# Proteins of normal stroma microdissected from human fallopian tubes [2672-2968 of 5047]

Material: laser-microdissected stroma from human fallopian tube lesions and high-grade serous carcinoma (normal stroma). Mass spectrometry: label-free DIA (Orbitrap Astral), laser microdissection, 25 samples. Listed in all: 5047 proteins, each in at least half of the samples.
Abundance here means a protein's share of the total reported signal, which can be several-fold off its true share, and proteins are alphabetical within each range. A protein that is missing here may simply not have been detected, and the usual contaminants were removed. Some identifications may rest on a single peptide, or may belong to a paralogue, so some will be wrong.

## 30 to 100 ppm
Gene,Accession,Protein
AAK1,Q2M2I8,AP2-associated protein kinase 1
ACTR10,Q9NZ32,Actin-related protein 10
AGO3,Q9H9G7,Protein argonaute-3
ANPEP,P15144,Aminopeptidase N
APIP,Q96GX9,Methylthioribulose-1-phosphate dehydratase
ARHGEF2,Q92974,Rho guanine nucleotide exchange factor 2
ATAD1,Q8NBU5,Outer mitochondrial transmembrane helix translocase
ATP1B3,P54709,Sodium/potassium-transporting ATPase subunit beta-3
ATP2B1,P20020,Plasma membrane calcium-transporting ATPase 1
ATP6V1F,Q16864,V-type proton ATPase subunit F
BCKDHA,P12694,"2-oxoisovalerate dehydrogenase subunit alpha, mitochondrial"
CAB39L,Q9H9S4,Calcium-binding protein 39-like
CAMK2G,Q13555,Calcium/calmodulin-dependent protein kinase type II subunit gamma
CCDC47,Q96A33,PAT complex subunit CCDC47
CDKN2AIP,Q9NXV6,CDKN2A-interacting protein
CEPT1,Q9Y6K0,Choline/ethanolaminephosphotransferase 1
CLASP1,Q7Z460,CLIP-associating protein 1
CLASP2,O75122,CLIP-associating protein 2
CLTA,P09496,Clathrin light chain A
COL16A1,Q07092,Collagen alpha-1(XVI) chain
COMMD3,Q9UBI1,COMM domain-containing protein 3
COPZ2,Q9P299,Coatomer subunit zeta-2
COTL1,Q14019,Coactosin-like protein
CPN2,P22792,Carboxypeptidase N subunit 2
CSDE1,O75534,Cold shock domain-containing protein E1
CSNK1G2/CSNK1G3,P78368,Casein kinase I isoform gamma-2
CSNK2A2,P19784,Casein kinase II subunit alpha'
CTHRC1,Q96CG8,Collagen triple helix repeat-containing protein 1
CTSV,O60911,Cathepsin L2
CUL7,Q14999,Cullin-7
CUTC,Q9NTM9,Copper homeostasis protein cutC homolog
DAB2,P98082,Disabled homolog 2
DDI2,Q5TDH0,Protein DDI1 homolog 2
DDX21,Q9NR30,Nucleolar RNA helicase 2
DDX47,Q9H0S4,Probable ATP-dependent RNA helicase DDX47
DNAJA1,P31689,DnaJ homolog subfamily A member 1
DNAJC17,Q9NVM6,DnaJ homolog subfamily C member 17
DSG2,Q14126,Desmoglein-2
ECPAS,Q5VYK3,Proteasome adapter and scaffold protein ECM29
EIF2B4,Q9UI10,Translation initiation factor eIF2B subunit delta
ENPP1,P22413,Ectonucleotide pyrophosphatase/phosphodiesterase family member 1
ENTPD8,Q5MY95,Ectonucleoside triphosphate diphosphohydrolase 8
ERLEC1,Q96DZ1,Endoplasmic reticulum lectin 1
EXOC6B,Q9Y2D4,Exocyst complex component 6B
EXOSC10,Q01780,Exosome complex component 10
F12,P00748,Coagulation factor XII
FAM3C,Q92520,Protein FAM3C
FECH,P22830,"Ferrochelatase, mitochondrial"
FNTA,P49354,Protein farnesyltransferase/geranylgeranyltransferase type-1 subunit alpha
FRMD8,Q9BZ67,FERM domain-containing protein 8
GIT1,Q9Y2X7,ARF GTPase-activating protein GIT1
GOLGA3,Q08378,Golgin subfamily A member 3
GOLT1B,Q9Y3E0,Vesicle transport protein GOT1B
GTF2B,Q00403,Transcription initiation factor IIB
GTF3C1,Q12789,General transcription factor 3C polypeptide 1
HAGH,Q16775,"Hydroxyacylglutathione hydrolase, mitochondrial"
HDAC6,Q9UBN7,Protein deacetylase HDAC6
HIP1,O00291,Huntingtin-interacting protein 1
HMG20A,Q9NP66,High mobility group protein 20A
IGHV1-2,P23083,Immunoglobulin heavy variable 1-2
IGHV3-38,A0A0C4DH36,Probable non-functional immunoglobulin heavy variable 3-38
IGKV2-29,A2NJV5,Immunoglobulin kappa variable 2-29
IL36G,Q9NZH8,Interleukin-36 gamma
IMPA2,O14732,Inositol monophosphatase 2
INTS1,Q8N201,Integrator complex subunit 1
IRF2BPL,Q9H1B7,Probable E3 ubiquitin-protein ligase IRF2BPL
ISCA2,Q86U28,"Iron-sulfur cluster assembly 2 homolog, mitochondrial"
KDM1A,O60341,Lysine-specific histone demethylase 1A
KLC1,Q07866,Kinesin light chain 1
LAS1L,Q9Y4W2,Ribosomal biogenesis protein LAS1L
LPCAT2,Q7L5N7,Lysophosphatidylcholine acyltransferase 2
MAD1L1,Q9Y6D9,Mitotic spindle assembly checkpoint protein MAD1
MAPKAPK2,P49137,MAP kinase-activated protein kinase 2
MCRIP1,C9JLW8,Mapk-regulated corepressor-interacting protein 1
MMUT,P22033,"Methylmalonyl-CoA mutase, mitochondrial"
MRPS23,Q9Y3D9,Small ribosomal subunit protein mS23
MYO1F,O00160,Unconventional myosin-If
NADK2,Q4G0N4,"NAD kinase 2, mitochondrial"
NAE1,Q13564,NEDD8-activating enzyme E1 regulatory subunit
NCOR2,Q9Y618,Nuclear receptor corepressor 2
NELFCD,Q8IXH7,Negative elongation factor C/D
NEXN,Q0ZGT2,Nexilin
NFIA,Q12857,Nuclear factor 1 A-type
NIPBL,Q6KC79,Nipped-B-like protein
OAF,Q86UD1,Out at first protein homolog
OGT,O15294,UDP-N-acetylglucosamine--peptide N-acetylglucosaminyltransferase 110 kDa subunit
PARD3,Q8TEW0,Partitioning defective 3 homolog
PCK2,Q16822,"Phosphoenolpyruvate carboxykinase [GTP], mitochondrial"
PELP1,Q8IZL8,"Proline-, glutamic acid- and leucine-rich protein 1"
PHF5A,Q7RTV0,PHD finger-like domain-containing protein 5A
PKN1,Q16512,Serine/threonine-protein kinase N1
PLIN4,Q96Q06,Perilipin-4
PLXNB1,O43157,Plexin-B1
POLR1D,P0DPB6,DNA-directed RNA polymerases I and III subunit RPAC2
PPCS,Q9HAB8,Phosphopantothenate--cysteine ligase
PPIG,Q13427,Peptidyl-prolyl cis-trans isomerase G
PPIL3,Q9H2H8,Peptidyl-prolyl cis-trans isomerase-like 3
PPP2R5A,Q15172,Serine/threonine-protein phosphatase 2A 56 kDa regulatory subunit alpha isoform
PRPS2,P11908,Ribose-phosphate pyrophosphokinase 2
PRTFDC1,Q9NRG1,Phosphoribosyltransferase domain-containing protein 1
PRUNE1,Q86TP1,Exopolyphosphatase PRUNE1
PTGS1,P23219,Prostaglandin G/H synthase 1
PXN,P49023,Paxillin
PZP,P20742,Pregnancy zone protein
RAB12,Q6IQ22,Ras-related protein Rab-12
RARRES2,Q99969,Retinoic acid receptor responder protein 2
RIGI,O95786,Antiviral innate immune response receptor RIG-I
RNASE7,Q9H1E1,Ribonuclease 7
RPRD1A,Q96P16,Regulation of nuclear pre-mRNA domain-containing protein 1A
RRAD,P55042,GTP-binding protein RAD
RTCA,O00442,RNA 3'-terminal phosphate cyclase
SCAMP3,O14828,Secretory carrier-associated membrane protein 3
SCYL1,Q96KG9,N-terminal kinase-like protein
SEH1L,Q96EE3,Nucleoporin SEH1
SERPINE2,P07093,Glia-derived nexin
SHMT1,P34896,"Serine hydroxymethyltransferase, cytosolic"
SLC1A5,Q15758,Neutral amino acid transporter B(0)
SLC25A20,O43772,Mitochondrial carnitine/acylcarnitine carrier protein
SORL1,Q92673,Sortilin-related receptor
SRP72,O76094,Signal recognition particle subunit SRP72
STAU1,O95793,Double-stranded RNA-binding protein Staufen homolog 1
STS,P08842,Steryl-sulfatase
SUPT5H,O00267,Transcription elongation factor SPT5
TBXAS1,P24557,Thromboxane-A synthase
TCIRG1,Q13488,V-type proton ATPase 116 kDa subunit a 3
TJP2,Q9UDY2,Tight junction protein 2
TNFAIP2,Q03169,Tumor necrosis factor alpha-induced protein 2
TSNAX,Q99598,Translin-associated protein X
UBE3C,Q15386,Ubiquitin-protein ligase E3C
UBXN4,Q92575,UBX domain-containing protein 4
USP19,O94966,Ubiquitin carboxyl-terminal hydrolase 19
VKORC1L1,Q8N0U8,Vitamin K epoxide reductase complex subunit 1-like protein 1
VPS37C,A5D8V6,Vacuolar protein sorting-associated protein 37C
WDR11,Q9BZH6,WD repeat-containing protein 11
WRNIP1,Q96S55,ATPase WRNIP1

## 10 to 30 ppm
Gene,Accession,Protein
ACAA1,P09110,"3-ketoacyl-CoA thiolase, peroxisomal"
ACAP2,Q15057,"Arf-GAP with coiled-coil, ANK repeat and PH domain-containing protein 2"
ACP2,P11117,Lysosomal acid phosphatase
ACSF2,Q96CM8,"Medium-chain acyl-CoA ligase ACSF2, mitochondrial"
ACSF3,Q4G176,"Malonate--CoA ligase ACSF3, mitochondrial"
ADAM10,O14672,Disintegrin and metalloproteinase domain-containing protein 10
ADH1C,P00326,Alcohol dehydrogenase 1C
AFG2B,Q9BVQ7,ATPase family gene 2 protein homolog B
APPL2,Q8NEU8,DCC-interacting protein 13-beta
ARAF,P10398,Serine/threonine-protein kinase A-Raf
ARHGAP10,A1A4S6,Rho GTPase-activating protein 10
ARHGEF6,Q15052,Rho guanine nucleotide exchange factor 6
ARMCX1,Q9P291,Armadillo repeat-containing X-linked protein 1
BICD2,Q8TD16,Protein bicaudal D homolog 2
BNIP1,Q12981,Vesicle transport protein SEC20
CHKB,Q9Y259,Choline/ethanolamine kinase
CIC,Q96RK0,Protein capicua homolog
CLINT1,Q14677,Clathrin interactor 1
CLPTM1L,Q96KA5,Lipid scramblase CLPTM1L
CMTM6,Q9NX76,CKLF-like MARVEL transmembrane domain-containing protein 6
CNNM3,Q8NE01,Metal transporter CNNM3
COG6,Q9Y2V7,Conserved oligomeric Golgi complex subunit 6
COPS3,Q9UNS2,COP9 signalosome complex subunit 3
CORO2B,Q9UQ03,Coronin-2B
CPPED1,Q9BRF8,Serine/threonine-protein phosphatase CPPED1
CTNNBL1,Q8WYA6,Beta-catenin-like protein 1
CTSA,P10619,Lysosomal protective protein
CYGB,Q8WWM9,Cytoglobin
DBT,P11182,"Lipoamide acyltransferase component of branched-chain alpha-keto acid dehydrogenase complex, mitochondrial"
DDX27,Q96GQ7,Probable ATP-dependent RNA helicase DDX27
DIS3,Q9Y2L1,Exosome complex exonuclease RRP44
DNAJA3,Q96EY1,"DnaJ homolog subfamily A member 3, mitochondrial"
DNAJC10,Q8IXB1,DnaJ homolog subfamily C member 10
DNAJC11,Q9NVH1,DnaJ homolog subfamily C member 11
DOCK6,Q96HP0,Dedicator of cytokinesis protein 6
EFHD1,Q9BUP0,EF-hand domain-containing protein D1
EIF5B,O60841,Eukaryotic translation initiation factor 5B
ELMO2,Q96JJ3,Engulfment and cell motility protein 2
EXOSC2,Q13868,Exosome complex component RRP4
F11R,Q9Y624,Junctional adhesion molecule A
FAF1,Q9UNN5,FAS-associated factor 1
FAM114A1,Q8IWE2,Protein NOXP20
FAM8A1,Q9UBU6,Protein FAM8A1
FAP,Q12884,Prolyl endopeptidase FAP
FKBP11,Q9NYL4,Peptidyl-prolyl cis-trans isomerase FKBP11
FUBP3,Q96I24,Far upstream element-binding protein 3
FUS,P35637,RNA-binding protein FUS
GABARAP,O95166,Gamma-aminobutyric acid receptor-associated protein
GALC,P54803,Galactocerebrosidase
GATD3,P0DPI2,"Glutamine amidotransferase-like class 1 domain-containing protein 3, mitochondrial"
GLB1,P16278,Beta-galactosidase
GOLPH3,Q9H4A6,Golgi phosphoprotein 3
GSK3A,P49840,Glycogen synthase kinase-3 alpha
GTF3C4,Q9UKN8,General transcription factor 3C polypeptide 4
GTPBP4,Q9BZE4,GTP-binding protein 4
HERC4,Q5GLZ8,Probable E3 ubiquitin-protein ligase HERC4
HGFAC,Q04756,Hepatocyte growth factor activator serine protease
HMGB3,O15347,High mobility group protein B3
IFI35,P80217,Interferon-induced 35 kDa protein
IFIT1,P09914,Antiviral innate immune response effector IFIT1
IFT27,Q9BW83,Intraflagellar transport protein 27 homolog
IGFBP3,P17936,Insulin-like growth factor-binding protein 3
ILVBL,A1L0T0,2-hydroxyacyl-CoA lyase 2
IRF9,Q00978,Interferon regulatory factor 9
ITGB6,P18564,Integrin beta-6
JAK1,P23458,Tyrosine-protein kinase JAK1
KRR1,Q13601,KRR1 small subunit processome component homolog
LCP2,Q13094,Lymphocyte cytosolic protein 2
LEMD3,Q9Y2U8,Inner nuclear membrane protein Man1
LGALSL,Q3ZCW2,Galectin-related protein
LPAR1,Q92633,Lysophosphatidic acid receptor 1
LRRC57,Q8N9N7,Leucine-rich repeat-containing protein 57
LSM12,Q3MHD2,Protein LSM12
LYPLAL1,Q5VWZ2,Lysophospholipase-like protein 1
MAP3K7,O43318,Mitogen-activated protein kinase kinase kinase 7
MAP7D1,Q3KQU3,MAP7 domain-containing protein 1
MARK2,Q7KZI7,Serine/threonine-protein kinase MARK2
MCEE,Q96PE7,"Methylmalonyl-CoA epimerase, mitochondrial"
MED23,Q9ULK4,Mediator of RNA polymerase II transcription subunit 23
MGAT1,P26572,"Alpha-1,3-mannosyl-glycoprotein 2-beta-N-acetylglucosaminyltransferase"
MIS12,Q9H081,Protein MIS12 homolog
MMP28,Q9H239,Matrix metalloproteinase-28
MPP1,Q00013,55 kDa erythrocyte membrane protein
MRPL41,Q8IXM3,Large ribosomal subunit protein mL41
MTARC2,Q969Z3,Mitochondrial amidoxime reducing component 2
MTM1,Q13496,Myotubularin
MTOR,P42345,Serine/threonine-protein kinase mTOR
MYL3,P08590,Myosin light chain 3
NAA15,Q9BXJ9,"N-alpha-acetyltransferase 15, NatA auxiliary subunit"
NAA50,Q9GZZ1,N-alpha-acetyltransferase 50
NDUFS6,O75380,"NADH dehydrogenase [ubiquinone] iron-sulfur protein 6, mitochondrial"
NELFB,Q8WX92,Negative elongation factor B
NOMO3/NOMO2,P69849,BOS complex subunit NOMO3
NSDHL,Q15738,"Sterol-4-alpha-carboxylate 3-dehydrogenase, decarboxylating"
NUB1,Q9Y5A7,NEDD8 ultimate buster 1
NUP58,Q9BVL2,Nucleoporin p58/p45
OGFR,Q9NZT2,Opioid growth factor receptor
OSBPL8,Q9BZF1,Oxysterol-binding protein-related protein 8
PARP4,Q9UKK3,Protein mono-ADP-ribosyltransferase PARP4
PCNA,P12004,Proliferating cell nuclear antigen
PFDN5,Q99471,Prefoldin subunit 5
PFKFB2,O60825,"6-phosphofructo-2-kinase/fructose-2,6-bisphosphatase 2"
PGAM5,Q96HS1,"Serine/threonine-protein phosphatase PGAM5, mitochondrial"
PGK2,P07205,Phosphoglycerate kinase 2
PHIP,Q8WWQ0,PH-interacting protein
PLXND1,Q9Y4D7,Plexin-D1
PNPLA8,Q9NP80,Calcium-independent phospholipase A2-gamma
POLR1C,O15160,DNA-directed RNA polymerases I and III subunit RPAC1
PPM1F,P49593,Protein phosphatase 1F
PPP2R5E,Q16537,Serine/threonine-protein phosphatase 2A 56 kDa regulatory subunit epsilon isoform
PRRC2A,P48634,Protein PRRC2A
PTGES2,Q9H7Z7,Prostaglandin E synthase 2
PTGR1,Q14914,Prostaglandin reductase 1
PTPRE,P23469,Receptor-type tyrosine-protein phosphatase epsilon
PTPRG,P23470,Receptor-type tyrosine-protein phosphatase gamma
PUM1,Q14671,Pumilio homolog 1
PWP2,Q15269,Periodic tryptophan protein 2 homolog
RBM15,Q96T37,RNA-binding protein 15
RBM5,P52756,RNA-binding protein 5
RHOT2,Q8IXI1,Mitochondrial Rho GTPase 2
RIOX2,Q8IUF8,Ribosomal oxygenase 2
RNF31,Q96EP0,E3 ubiquitin-protein ligase RNF31
RPL5,P46777,Large ribosomal subunit protein uL18
SCLY,Q96I15,Selenocysteine lyase
SEPHS2,Q99611,"Selenide, water dikinase 2"
SF3A2,Q15428,Splicing factor 3A subunit 2
SGTA,O43765,Small glutamine-rich tetratricopeptide repeat-containing protein alpha
SLTM,Q9NWH9,SAFB-like transcription modulator
SMURF1,Q9HCE7,E3 ubiquitin-protein ligase SMURF1
SNRNP27,Q8WVK2,U4/U6.U5 small nuclear ribonucleoprotein 27 kDa protein
SNRPGP15/SNRPG,A8MWD9,Putative small nuclear ribonucleoprotein G-like protein 15
SPRYD4,Q8WW59,SPRY domain-containing protein 4
SPTB,P11277,"Spectrin beta chain, erythrocytic"
STK38,Q15208,Serine/threonine-protein kinase 38
SYNE3,Q6ZMZ3,Nesprin-3
TBCB,Q99426,Tubulin-folding cofactor B
TBK1,Q9UHD2,Serine/threonine-protein kinase TBK1
TBL3,Q12788,Transducin beta-like protein 3
TEX264,Q9Y6I9,Testis-expressed protein 264
THOC6,Q86W42,THO complex subunit 6
THSD7A,Q9UPZ6,Thrombospondin type-1 domain-containing protein 7A
TIMM22,Q9Y584,Mitochondrial import inner membrane translocase subunit Tim22
TOM1L2,Q6ZVM7,TOM1-like protein 2
TOMM20,Q15388,Mitochondrial import receptor subunit TOM20 homolog
TOR4A,Q9NXH8,Torsin-4A
TP53BP2,Q13625,Apoptosis-stimulating of p53 protein 2
TSC22D1,Q15714,TSC22 domain family protein 1
TSC22D4,Q9Y3Q8,TSC22 domain family protein 4
TUBB2B,Q9BVA1,Tubulin beta-2B chain
UAP1L1,Q3KQV9,UDP-N-acetylhexosamine pyrophosphorylase-like protein 1
UBA5,Q9GZZ9,Ubiquitin-like modifier-activating enzyme 5
UBA7,P41226,Ubiquitin-like modifier-activating enzyme 7
URM1,Q9BTM9,Ubiquitin-related modifier 1
VBP1,P61758,Prefoldin subunit 3
VPS26C,O14972,Vacuolar protein sorting-associated protein 26C
VPS52,Q8N1B4,Vacuolar protein sorting-associated protein 52 homolog
WAS,P42768,Actin nucleation-promoting factor WAS
WBP11,Q9Y2W2,WW domain-binding protein 11
WDR37,Q9Y2I8,WD repeat-containing protein 37
WIZ,O95785,Protein Wiz
ZCCHC8,Q6NZY4,Zinc finger CCHC domain-containing protein 8
ZMAT2,Q96NC0,Zinc finger matrin-type protein 2